PBLD phenazine biosynthesis-like protein domain containing in Equus caballus [ENSECAP00000000098]

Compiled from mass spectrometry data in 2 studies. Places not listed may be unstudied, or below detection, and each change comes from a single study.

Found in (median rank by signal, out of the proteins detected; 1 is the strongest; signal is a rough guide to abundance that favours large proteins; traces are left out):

  left atrium; rank 2500 of 3800 (2 studies, 2100 to 2900)
  right atrium; rank 2500 of 3900 (2 studies, 2100 to 3000)
  left ventricle; rank 2800 of 4500 (1 study)
  right ventricle; rank 2900 of 4600 (1 study)